# Phaeodactylum tricornutum psaA, Photosystem I P700 chlorophyll a apoprotein A1

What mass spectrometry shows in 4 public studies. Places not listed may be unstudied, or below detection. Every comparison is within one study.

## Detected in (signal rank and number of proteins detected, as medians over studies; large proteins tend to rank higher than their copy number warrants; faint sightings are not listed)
* cultured cells (Phaeodactylum tricornutum with Rhodophyticola sp.): rank 130 of 4600 (1 study)
* cultured cells (Phaeodactylum tricornutum with Marinobacter sp.): rank 130 of 4300 (1 study)
* cultured cells: rank 140 of 3100 (4 studies, 60 to 150)